**Protein content of parental human RT112 bladder cancer cells (1 to 320 of 2565)**

RT112 is a human bladder carcinoma cell line commonly grouped with luminal-type bladder cancers. The parental, drug-sensitive cells were cultured in IMDM with 10% fetal bovine serum and no chemotherapy drugs. Whole-cell lysates were analysed by data-independent acquisition mass spectrometry as the baseline for lines selected for resistance to gemcitabine, cisplatin or both.

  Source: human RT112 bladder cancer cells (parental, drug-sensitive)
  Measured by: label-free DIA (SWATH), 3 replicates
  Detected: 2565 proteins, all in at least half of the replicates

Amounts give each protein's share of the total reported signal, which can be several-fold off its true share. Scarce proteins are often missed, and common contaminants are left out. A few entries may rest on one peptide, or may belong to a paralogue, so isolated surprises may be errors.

1. MIF – Macrophage migration inhibitory factor [4.1%]
2. TUBB4B – Tubulin beta-4B chain [1%]
3. RPL22 – Large ribosomal subunit protein eL22 [1%]
4. S100P – Protein S100-P [0.76%]
5. KRT7 – Keratin, type II cytoskeletal 7 [0.75%]
6. H2AC21 – Histone H2A type 2-B [0.69%, found in 2 of 3]
7. ARPC5 – Actin-related protein 2/3 complex subunit 5 [0.6%]
8. PFN1 – Profilin-1 [0.6%]
9. CSTB – Cystatin-B [0.51%]
10. SRSF6 – Serine/arginine-rich splicing factor 6 [0.48%]
11. HMGB1 – High mobility group protein B1 [0.42%]
12. SNRPD2 – Small nuclear ribonucleoprotein Sm D2 [0.42%]
13. CLNS1A – Methylosome subunit pICln [0.41%]
14. YWHAG – 14-3-3 protein gamma [0.36%]
15. H1-2 – Histone H1.2 [0.35%]
16. SNRPF – Small nuclear ribonucleoprotein F [0.34%]
17. KRT8 – Keratin, type II cytoskeletal 8 [0.33%]
18. RPL24 – Large ribosomal subunit protein eL24 [0.31%]
19. RPS4X – Small ribosomal subunit protein eS4, X isoform [0.29%]
20. KRT19 – Keratin, type I cytoskeletal 19 [0.29%]
21. PTGES3 – Prostaglandin E synthase 3 [0.27%]
22. HSPE1 – 10 kDa heat shock protein, mitochondrial [0.27%]
23. TPM2 – Tropomyosin beta chain [0.26%]
24. CFL1 – Cofilin-1 [0.26%]
25. RACK1 – Small ribosomal subunit protein RACK1 [0.25%]
26. TPM3 – Tropomyosin alpha-3 chain [0.25%]
27. UBE2V1 – Ubiquitin-conjugating enzyme E2 variant 1 [0.25%]
28. RPL27A – Large ribosomal subunit protein uL15 [0.24%]
29. RPL13A – Large ribosomal subunit protein uL13 [0.24%]
30. PEBP1 – Phosphatidylethanolamine-binding protein 1 [0.24%]
31. HNRNPK – Heterogeneous nuclear ribonucleoprotein K [0.24%]
32. PCBP1 – Poly(rC)-binding protein 1 [0.24%]
33. PCNA – Proliferating cell nuclear antigen [0.24%]
34. EEF1D – Elongation factor 1-delta [0.23%]
35. SNRPD1 – Small nuclear ribonucleoprotein Sm D1 [0.23%]
36. LYPLA1 – Acyl-protein thioesterase 1 [0.23%]
37. RPL30 – Large ribosomal subunit protein eL30 [0.22%]
38. RPS10 – Small ribosomal subunit protein eS10 [0.22%]
39. HNRNPM – Heterogeneous nuclear ribonucleoprotein M [0.22%]
40. HSP90B1 – Endoplasmin [0.22%]
41. RPL11 – Large ribosomal subunit protein uL5 [0.21%]
42. RPLP0 – Large ribosomal subunit protein uL10 [0.21%]
43. PFDN1 – Prefoldin subunit 1 [0.21%]
44. PPP1R14B – Protein phosphatase 1 regulatory subunit 14B [0.21%]
45. RPL19 – Large ribosomal subunit protein eL19 [0.2%]
46. MYDGF – Myeloid-derived growth factor [0.2%]
47. TXN – Thioredoxin [0.2%]
48. C11orf98 – Uncharacterized protein C11orf98 [0.2%]
49. RPS25 – Small ribosomal subunit protein eS25 [0.2%]
50. HNRNPH1 – Heterogeneous nuclear ribonucleoprotein H [0.2%]
51. PGK1 – Phosphoglycerate kinase 1 [0.19%]
52. APRT – Adenine phosphoribosyltransferase [0.19%]
53. SRP14 – Signal recognition particle 14 kDa protein [0.19%]
54. PRDX1 – Peroxiredoxin-1 [0.19%]
55. RPS15A – Small ribosomal subunit protein uS8 [0.19%]
56. RPS12 – Small ribosomal subunit protein eS12 [0.19%]
57. TPT1 – Translationally-controlled tumor protein [0.19%]
58. PTBP1 – Polypyrimidine tract-binding protein 1 [0.18%]
59. SH3BGRL3 – SH3 domain-binding glutamic acid-rich-like protein 3 [0.18%, found in 2 of 3]
60. RPL37A – Large ribosomal subunit protein eL43 [0.18%]
61. PSMB7 – Proteasome subunit beta type-7 [0.18%]
62. PTMS – Parathymosin [0.17%, found in 2 of 3]
63. LAMP1 – Lysosome-associated membrane glycoprotein 1 [0.17%]
64. YWHAQ – 14-3-3 protein theta [0.17%]
65. UBE2N – Ubiquitin-conjugating enzyme E2 N [0.17%]
66. RPS2 – Small ribosomal subunit protein uS5 [0.17%]
67. SOD1 – Superoxide dismutase [Cu-Zn] [0.17%]
68. RPL14 – Large ribosomal subunit protein eL14 [0.17%]
69. FUBP1 – Far upstream element-binding protein 1 [0.17%]
70. EEF1B2 – Elongation factor 1-beta [0.17%]
71. SFPQ – Splicing factor, proline- and glutamine-rich [0.17%]
72. IQGAP2 – Ras GTPase-activating-like protein IQGAP2 [0.17%]
73. NME2 – Nucleoside diphosphate kinase B [0.17%]
74. BANF1 – Barrier-to-autointegration factor [0.16%]
75. RPL5 – Large ribosomal subunit protein uL18 [0.16%]
76. PTMA – Prothymosin alpha [0.16%]
77. RPL18A – Large ribosomal subunit protein eL20 [0.16%]
78. CCT8 – T-complex protein 1 subunit theta [0.16%]
79. LSM3 – U6 snRNA-associated Sm-like protein LSm3 [0.16%]
80. KHDRBS1 – KH domain-containing, RNA-binding, signal transduction-associated protein 1 [0.16%]
81. FKBP1A – Peptidyl-prolyl cis-trans isomerase FKBP1A [0.16%]
82. ANXA5 – Annexin A5 [0.15%]
83. RPL29 – Large ribosomal subunit protein eL29 [0.15%, found in 2 of 3]
84. PSMB6 – Proteasome subunit beta type-6 [0.15%]
85. TXNDC12 – Thioredoxin domain-containing protein 12 [0.14%]
86. HMGB2 – High mobility group protein B2 [0.14%]
87. FSCN1 – Fascin [0.14%]
88. DGLUCY – D-glutamate cyclase, mitochondrial [0.14%]
89. RPL4 – Large ribosomal subunit protein uL4 [0.14%]
90. TPI1 – Triosephosphate isomerase [0.14%]
91. RPS26 – Small ribosomal subunit protein eS26 [0.14%]
92. ELAVL1 – ELAV-like protein 1 [0.14%]
93. PFN2 – Profilin-2 [0.14%]
94. POTEF – POTE ankyrin domain family member F [0.13%]
95. HSPA2 – Heat shock-related 70 kDa protein 2 [0.13%]
96. RPS18 – Small ribosomal subunit protein uS13 [0.13%]
97. VBP1 – Prefoldin subunit 3 [0.13%]
98. MYL6 – Myosin light polypeptide 6 [0.13%]
99. PAFAH1B2 – Platelet-activating factor acetylhydrolase IB subunit alpha2 [0.13%]
100. RAN – GTP-binding nuclear protein Ran [0.13%]
101. PRDX2 – Peroxiredoxin-2 [0.13%]
102. RPL35A – Large ribosomal subunit protein eL33 [0.13%]
103. SUB1 – Activated RNA polymerase II transcriptional coactivator p15 [0.13%]
104. PSMB4 – Proteasome subunit beta type-4 [0.13%]
105. LMNA – Prelamin-A/C [0.12%]
106. RPL31 – Large ribosomal subunit protein eL31 [0.12%]
107. TXNDC17 – Thioredoxin domain-containing protein 17 [0.12%]
108. RPL34 – Large ribosomal subunit protein eL34 [0.12%, found in 2 of 3]
109. ALDOA – Fructose-bisphosphate aldolase A [0.12%]
110. DSTN – Destrin [0.12%]
111. MDH1 – Malate dehydrogenase, cytoplasmic [0.12%]
112. STMN1 – Stathmin [0.12%]
113. EDF1 – Endothelial differentiation-related factor 1 [0.12%]
114. PABPC1 – Polyadenylate-binding protein 1 [0.12%]
115. RPS7 – Small ribosomal subunit protein eS7 [0.12%]
116. ANXA1 – Annexin A1 [0.12%]
117. CBR1 – Carbonyl reductase [NADPH] 1 [0.12%]
118. CLIC1 – Chloride intracellular channel protein 1 [0.12%]
119. DPY30 – Protein dpy-30 homolog [0.12%]
120. EEF1G – Elongation factor 1-gamma [0.12%]
121. FAU – Ubiquitin-like FUBI-ribosomal protein eS30 fusion protein [0.11%]
122. RPL10 – Large ribosomal subunit protein uL16 [0.11%, found in 2 of 3]
123. HSPB8 – Heat shock protein beta-8 [0.11%]
124. POLR2K – DNA-directed RNA polymerases I, II, and III subunit RPABC4 [0.11%, found in 2 of 3]
125. ANP32B – Acidic leucine-rich nuclear phosphoprotein 32 family member B [0.11%]
126. RBM14 – RNA-binding protein 14 [0.11%]
127. RPS3 – Small ribosomal subunit protein uS3 [0.11%]
128. GSPT1 – Eukaryotic peptide chain release factor GTP-binding subunit ERF3A [0.11%]
129. RALB – Ras-related protein Ral-B [0.11%]
130. NPM1 – Nucleophosmin [0.11%]
131. MAPRE1 – Microtubule-associated protein RP/EB family member 1 [0.11%]
132. JPT2 – Jupiter microtubule associated homolog 2 [0.11%]
133. PSMC3 – 26S proteasome regulatory subunit 6A [0.11%]
134. FKBP2 – Peptidyl-prolyl cis-trans isomerase FKBP2 [0.11%]
135. NACA4P – Putative nascent polypeptide-associated complex subunit alpha-like protein [0.11%]
136. AGR2 – Anterior gradient protein 2 homolog [0.11%, found in 2 of 3]
137. RANBP1 – Ran-specific GTPase-activating protein [0.11%]
138. GGCT – Gamma-glutamylcyclotransferase [0.11%]
139. AHCY – Adenosylhomocysteinase [0.1%]
140. CCT6A – T-complex protein 1 subunit zeta [0.1%]
141. ANXA8 – Annexin A8 [0.1%]
142. RPS20 – Small ribosomal subunit protein uS10 [0.1%]
143. RPSA – Small ribosomal subunit protein uS2 [0.1%]
144. TKT – Transketolase [0.1%]
145. CAPNS1 – Calpain small subunit 1 [0.1%]
146. RCC1 – Regulator of chromosome condensation [0.1%]
147. EIF6 – Eukaryotic translation initiation factor 6 [0.1%]
148. PRDX5 – Peroxiredoxin-5, mitochondrial [0.1%]
149. ARPC4 – Actin-related protein 2/3 complex subunit 4 [0.1%]
150. RPS3A – Small ribosomal subunit protein eS1 [0.099%]
151. PPP5C – Serine/threonine-protein phosphatase 5 [0.098%]
152. RPS9 – Small ribosomal subunit protein uS4 [0.098%]
153. CARHSP1 – Calcium-regulated heat-stable protein 1 [0.098%]
154. ENO1 – Alpha-enolase [0.098%]
155. HSPB1 – Heat shock protein beta-1 [0.097%]
156. RUVBL2 – RuvB-like 2 [0.097%]
157. RPL38 – Large ribosomal subunit protein eL38 [0.097%]
158. HNRNPAB – Heterogeneous nuclear ribonucleoprotein A/B [0.097%]
159. TFG – Protein TFG [0.097%]
160. CPSF1 – Cleavage and polyadenylation specificity factor subunit 1 [0.096%]
161. PQBP1 – Polyglutamine-binding protein 1 [0.096%]
162. YWHAZ – 14-3-3 protein zeta/delta [0.096%]
163. EIF3I – Eukaryotic translation initiation factor 3 subunit I [0.095%]
164. CDK1 – Cyclin-dependent kinase 1 [0.095%]
165. CTSZ – Cathepsin Z [0.095%]
166. EIF4H – Eukaryotic translation initiation factor 4H [0.094%]
167. CHLSN – Protein cholesin [0.094%]
168. OTUD6B – Deubiquitinase OTUD6B [0.094%]
169. HSPD1 – 60 kDa heat shock protein, mitochondrial [0.093%]
170. TUBA4A – Tubulin alpha-4A chain [0.092%]
171. RPL18 – Large ribosomal subunit protein eL18 [0.092%]
172. EMG1 – Ribosomal RNA small subunit methyltransferase NEP1 [0.092%]
173. VAT1 – Synaptic vesicle membrane protein VAT-1 homolog [0.092%]
174. NAA50 – N-alpha-acetyltransferase 50 [0.091%]
175. CFDP1 – Craniofacial development protein 1 [0.091%]
176. TRA2B – Transformer-2 protein homolog beta [0.091%]
177. PSMA2 – Proteasome subunit alpha type-2 [0.088%]
178. LSM12 – Protein LSM12 [0.088%]
179. FUS – RNA-binding protein FUS [0.088%]
180. NPM3 – Nucleoplasmin-3 [0.088%]
181. VCP – Transitional endoplasmic reticulum ATPase [0.088%]
182. PARK7 – Parkinson disease protein 7 [0.087%]
183. PSMC6 – 26S proteasome regulatory subunit 10B [0.087%]
184. POMP – Proteasome maturation protein [0.087%]
185. RPL12 – Large ribosomal subunit protein uL11 [0.087%]
186. NAP1L1 – Nucleosome assembly protein 1-like 1 [0.086%]
187. ACTR3 – Actin-related protein 3 [0.085%]
188. SKP1 – S-phase kinase-associated protein 1 [0.085%]
189. ATP5PF – ATP synthase peripheral stalk subunit F6, mitochondrial [0.085%]
190. GPI – Glucose-6-phosphate isomerase [0.084%]
191. TBCA – Tubulin-specific chaperone A [0.084%]
192. PGLS – 6-phosphogluconolactonase [0.084%]
193. PSMA4 – Proteasome subunit alpha type-4 [0.084%]
194. DNPH1 – 5-hydroxymethyl-dUMP N-hydrolase [0.083%]
195. PAICS – Bifunctional phosphoribosylaminoimidazole carboxylase/phosphoribosylaminoimidazole succinocarboxamide synthetase [0.083%]
196. RBBP4 – Histone-binding protein RBBP4 [0.083%]
197. NUCKS1 – Nuclear ubiquitous casein and cyclin-dependent kinase substrate 1 [0.083%, found in 2 of 3]
198. FARSA – Phenylalanine--tRNA ligase alpha subunit [0.082%]
199. YBX3 – Y-box-binding protein 3 [0.082%]
200. LGALS1 – Galectin-1 [0.082%]
201. SRP9 – Signal recognition particle 9 kDa protein [0.082%, found in 2 of 3]
202. YWHAB – 14-3-3 protein beta/alpha [0.081%]
203. GEMIN5 – Gem-associated protein 5 [0.081%]
204. HSP90AA1 – Heat shock protein HSP 90-alpha [0.081%]
205. PFDN2 – Prefoldin subunit 2 [0.081%]
206. CTSD – Cathepsin D [0.081%]
207. RPS8 – Small ribosomal subunit protein eS8 [0.081%]
208. PEG10 – Retrotransposon-derived protein PEG10 [0.081%]
209. PA2G4 – Proliferation-associated protein 2G4 [0.081%]
210. RPL8 – Large ribosomal subunit protein uL2 [0.08%]
211. CHMP5 – Charged multivesicular body protein 5 [0.079%]
212. SF3B4 – Splicing factor 3B subunit 4 [0.079%]
213. ILF2 – Interleukin enhancer-binding factor 2 [0.079%]
214. RPLP2 – Large ribosomal subunit protein P2 [0.079%]
215. RPL7A – Large ribosomal subunit protein eL8 [0.078%]
216. TCP1 – T-complex protein 1 subunit alpha [0.078%]
217. EBNA1BP2 – Probable rRNA-processing protein EBP2 [0.078%]
218. SPATS2L – SPATS2-like protein [0.077%]
219. POLR1D – DNA-directed RNA polymerases I and III subunit RPAC2 [0.077%]
220. TBC1D4 – TBC1 domain family member 4 [0.077%]
221. POLR2L – DNA-directed RNA polymerases I, II, and III subunit RPABC5 [0.076%]
222. ACTR1A – Alpha-centractin [0.076%]
223. FASN – Fatty acid synthase [0.076%]
224. RPL17 – Large ribosomal subunit protein uL22 [0.076%]
225. TPD52L2 – Tumor protein D54 [0.076%]
226. RPS23 – Small ribosomal subunit protein uS12 [0.076%]
227. HEBP2 – Heme-binding protein 2 [0.075%]
228. FLNB – Filamin-B [0.075%]
229. S100A16 – Protein S100-A16 [0.075%]
230. COPS8 – COP9 signalosome complex subunit 8 [0.075%]
231. HNRNPA0 – Heterogeneous nuclear ribonucleoprotein A0 [0.075%]
232. AKR1C1 – Aldo-keto reductase family 1 member C1 [0.074%]
233. GART – Trifunctional purine biosynthetic protein adenosine-3 [0.074%]
234. SURF1 – Surfeit locus protein 1 [0.074%]
235. ADSS2 – Adenylosuccinate synthetase isozyme 2 [0.074%]
236. PRPF40A – Pre-mRNA-processing factor 40 homolog A [0.074%]
237. BOLA2 – BolA-like protein 2 [0.073%]
238. PDIA3 – Protein disulfide-isomerase A3 [0.073%]
239. GRPEL1 – GrpE protein homolog 1, mitochondrial [0.073%, found in 2 of 3]
240. ZNF207 – BUB3-interacting and GLEBS motif-containing protein ZNF207 [0.073%]
241. PDIA4 – Protein disulfide-isomerase A4 [0.073%]
242. SARNP – SAP domain-containing ribonucleoprotein [0.072%]
243. SRI – Sorcin [0.072%]
244. THBS1 – Thrombospondin-1 [0.072%]
245. DDX5 – Probable ATP-dependent RNA helicase DDX5 [0.072%]
246. JPT1 – Jupiter microtubule associated homolog 1 [0.072%]
247. RPL15 – Large ribosomal subunit protein eL15 [0.072%]
248. EIF3J – Eukaryotic translation initiation factor 3 subunit J [0.072%]
249. PHB1 – Prohibitin 1 [0.072%]
250. PSMA1 – Proteasome subunit alpha type-1 [0.072%]
251. ACP1 – Low molecular weight phosphotyrosine protein phosphatase [0.072%]
252. PGAM1 – Phosphoglycerate mutase 1 [0.072%]
253. UPK1B – Uroplakin-1b [0.072%, found in 2 of 3]
254. PSMB3 – Proteasome subunit beta type-3 [0.071%]
255. CDC37 – Hsp90 co-chaperone Cdc37 [0.071%]
256. FKBP4 – Peptidyl-prolyl cis-trans isomerase FKBP4 [0.071%]
257. S100A10 – Protein S100-A10 [0.07%]
258. COX17 – Cytochrome c oxidase copper chaperone [0.07%]
259. EIF3H – Eukaryotic translation initiation factor 3 subunit H [0.07%]
260. PSMC2 – 26S proteasome regulatory subunit 7 [0.07%]
261. CAPZA1 – F-actin-capping protein subunit alpha-1 [0.07%]
262. PPP1CB – Serine/threonine-protein phosphatase PP1-beta catalytic subunit [0.069%]
263. BID – BH3-interacting domain death agonist [0.069%]
264. KHSRP – Far upstream element-binding protein 2 [0.069%]
265. PSMG1 – Proteasome assembly chaperone 1 [0.069%]
266. PSMA5 – Proteasome subunit alpha type-5 [0.069%]
267. RPL3 – Large ribosomal subunit protein uL3 [0.069%]
268. RPL21 – Large ribosomal subunit protein eL21 [0.068%]
269. DSC2 – Desmocollin-2 [0.068%, found in 2 of 3]
270. HNRNPL – Heterogeneous nuclear ribonucleoprotein L [0.068%]
271. PSPC1 – Paraspeckle component 1 [0.068%]
272. RPS14 – Small ribosomal subunit protein uS11 [0.068%]
273. PSMA3 – Proteasome subunit alpha type-3 [0.068%, found in 2 of 3]
274. C6orf15 – Uncharacterized protein C6orf15 [0.068%]
275. HNRNPU – Heterogeneous nuclear ribonucleoprotein U [0.068%]
276. SST – Somatostatin [0.068%, found in 2 of 3]
277. HSP90AB1 – Heat shock protein HSP 90-beta [0.067%]
278. RCN1 – Reticulocalbin-1 [0.067%]
279. UFM1 – Ubiquitin-fold modifier 1 [0.067%]
280. EIF3F – Eukaryotic translation initiation factor 3 subunit F [0.067%]
281. ATP5F1A – ATP synthase F(1) complex subunit alpha, mitochondrial [0.067%]
282. EEF1E1 – Eukaryotic translation elongation factor 1 epsilon-1 [0.067%, found in 2 of 3]
283. PSMD9 – 26S proteasome non-ATPase regulatory subunit 9 [0.066%]
284. PFDN6 – Prefoldin subunit 6 [0.066%]
285. RUVBL1 – RuvB-like 1 [0.066%]
286. XRCC5 – X-ray repair cross-complementing protein 5 [0.066%]
287. EXOSC3 – Exosome complex component RRP40 [0.066%, found in 2 of 3]
288. GAPDH – Glyceraldehyde-3-phosphate dehydrogenase [0.066%]
289. EEF2 – Elongation factor 2 [0.066%]
290. SNRPC – U1 small nuclear ribonucleoprotein C [0.065%]
291. TRMT112 – Multifunctional methyltransferase subunit TRM112-like protein [0.065%]
292. PDIA6 – Protein disulfide-isomerase A6 [0.065%]
293. PPA1 – Inorganic pyrophosphatase [0.065%]
294. EMC8 – ER membrane protein complex subunit 8 [0.065%]
295. UBR5 – E3 ubiquitin-protein ligase UBR5 [0.065%]
296. EIF3C – Eukaryotic translation initiation factor 3 subunit C [0.065%, found in 2 of 3]
297. BTF3 – Transcription factor BTF3 [0.064%]
298. CHMP2B – Charged multivesicular body protein 2b [0.064%, found in 2 of 3]
299. GLRX3 – Glutaredoxin-3 [0.064%]
300. KPNA2 – Importin subunit alpha-1 [0.064%]
301. COMT – Catechol O-methyltransferase [0.064%]
302. COTL1 – Coactosin-like protein [0.064%]
303. PRKCSH – Glucosidase 2 subunit beta [0.064%]
304. HSPBP1 – Hsp70-binding protein 1 [0.063%]
305. NUDT5 – ADP-sugar pyrophosphatase [0.063%]
306. SRSF9 – Serine/arginine-rich splicing factor 9 [0.063%]
307. EXOSC1 – Exosome complex component CSL4 [0.063%]
308. TXNL1 – Thioredoxin-like protein 1 [0.063%]
309. RFC2 – Replication factor C subunit 2 [0.063%]
310. RPL6 – Large ribosomal subunit protein eL6 [0.062%]
311. RRM2 – Ribonucleoside-diphosphate reductase subunit M2 [0.062%]
312. FLNA – Filamin-A [0.062%]
313. CCT4 – T-complex protein 1 subunit delta [0.062%]
314. ATOX1 – Copper transport protein ATOX1 [0.061%, found in 2 of 3]
315. RBMX – RNA-binding motif protein, X chromosome [0.061%, found in 2 of 3]
316. CD151 – CD151 antigen [0.061%, found in 2 of 3]
317. S100A11 – Protein S100-A11 [0.061%]
318. CYB5R1 – NADH-cytochrome b5 reductase 1 [0.061%]
319. CHMP4B – Charged multivesicular body protein 4b [0.061%]
320. OLA1 – Obg-like ATPase 1 [0.06%]

FABP4 and S100P rank near the top together with keratins 7, 8 and 19. FABP4 and S100P are typical of luminal bladder cancer, and FABP4 is a known target of PPARG signalling, which is often active in this subtype. The hydrolase CMBL is also unusually prominent.